# Lamc1, Laminin subunit gamma-1 in Rattus norvegicus

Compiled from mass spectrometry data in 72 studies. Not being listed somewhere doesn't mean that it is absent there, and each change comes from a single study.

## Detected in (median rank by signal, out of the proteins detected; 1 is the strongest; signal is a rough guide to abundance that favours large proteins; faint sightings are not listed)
  R28 cells [rank 52 of 4200 (1 study)]
  glomerulus [rank 78 of 6200 (1 study)]
  trigeminal ganglion [rank 95 of 4800 (1 study)]
  biotube graft [rank 76 of 1600 (1 study)]
  right atrium [rank 200 of 5700 (1 study)]
  left atrium [rank 200 of 5600 (1 study)]
  right ventricle [rank 230 of 5300 (1 study)]
  neurointermediate lobe of pituitary [rank 280 of 7400 (2 studies, 180 to 370)]
  cardiomyocyte-neuron co-culture [rank 160 of 2500 (1 study)]
  left ventricle [rank 240 of 5400 (1 study)]
  heart left ventricle [rank 210 of 3300 (5 studies, 84 to 500)]
  colon [rank 190 of 1800 (1 study)]
  cardiomyocytes [rank 300 of 4000 (3 studies, 220 to 740)]
  cardiac fibroblasts [rank 260 of 2800 (1 study)]
  heart [rank 280 of 3200 (10 studies, middle half 170 to 310)]
  cochlea [rank 260 of 2000 (1 study)]
  kidney tubules [rank 510 of 5900 (1 study)]
  skeletal muscle [rank 390 of 3400 (1 study)]
  primitive heart tube [rank 600 of 7100 (1 study)]
  astrocytes [rank 440 of 3700 (1 study)]
  plantaris muscle [rank 250 of 1100 (1 study)]
  submandibular gland [rank 510 of 4700 (1 study)]
  prostate [rank 480 of 3900 (1 study)]
  kidney [rank 650 of 6200 (4 studies, 570 to 720)]
  cerebrospinal fluid [rank 230 of 730 (2 studies, 170 to 290)]
  medial prefrontal cortex [rank 620 of 4500 (1 study)]
  lung [rank 830 of 7600 (2 studies, 200 to 1500)]
  heart primordium [rank 900 of 7200 (1 study)]
  medial amygdala [rank 720 of 4500 (1 study)]
  nucleus accumbens [rank 990 of 5900 (2 studies, 710 to 1300)]
  tibialis anterior muscle [rank 330 of 640 (1 study)]
  hippocampus [rank 1000 of 5000 (6 studies, 490 to 2500)]
  bone marrow mesenchymal stromal cells [rank 1300 of 7300 (1 study)]
  skin [rank 440 of 780 (1 study)]
  ovary [rank 800 of 2400 (1 study)]
  cerebral cortex [rank 1000 of 3900 (1 study)]
  atrial cardiomyocytes [rank 1100 of 4400 (1 study)]
  RCS cells [rank 1100 of 3400 (1 study)]
  testis [rank 1300 of 4400 (2 studies, 1200 to 1500)]
  ependymal cells [rank 760 of 1100 (1 study)]
  spinal cord [rank 2200 of 6700 (2 studies, 1500 to 3000)]
  cerebellar white matter [rank 2000 of 4900 (1 study)]
  Sertoli cells [rank 1900 of 4400 (1 study)]
  brain [rank 1900 of 3600 (4 studies, 1800 to 2600)]
  cerebellum molecular layer [rank 2400 of 5100 (1 study)]
  liver [rank 2600 of 3900 (2 studies, 2000 to 3100)]
  frontal cortex [rank 4600 of 6700 (1 study)]

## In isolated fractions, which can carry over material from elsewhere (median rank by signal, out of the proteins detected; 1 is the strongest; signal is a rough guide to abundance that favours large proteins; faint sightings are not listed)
  neonatal ventricular myocytes, culture medium [rank 31 of 620 (1 study)]
  cardiomyocytes, membranes and myofilaments [rank 110 of 1500 (1 study)]
  right ventricle, mitochondria [rank 320 of 2500 (1 study)]
  cortical neurons, cell surface [rank 220 of 830 (1 study)]
  L6 myoblasts, membranes [rank 740 of 6200 (1 study)]
  juxtamedullary renal cortex, depleted of abundant proteins [rank 390 of 1500 (1 study)]

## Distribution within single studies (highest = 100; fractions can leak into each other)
  lung 100, skeletal muscle 64, kidney 48, testis 15

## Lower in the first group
  angiotumoroids of primary rat breast tumor cells co-cultured with adipose-derived microvascular fragments in low-attachment culture vs spheroids of rat adipose-derived microvascular fragments grown in low-attachment culture | angiotumoroid (tumor cells plus microvascular fragments) vs microvascular fragment spheroid | 1.9× (n=4)
  rat INS-1E insulinoma cells | thapsigargin 200 nM (16 h) vs untreated | 1.7× (n=2)
  rat INS-1E insulinoma cells | thapsigargin 200 nM (24 h) vs untreated | 1.8× (n=2)

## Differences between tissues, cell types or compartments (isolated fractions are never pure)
  Rattus norvegicus | kidney vs liver | quantified only in kidney (n=3)
  Rattus norvegicus | tubules vs glomeruli, after ex vivo perifusion | 4.4× lower (n=3)
  Rattus norvegicus | lung vs kidney | 1.9× higher (n=4)
  Rattus norvegicus | testis vs kidney | 3.1× lower (n=4)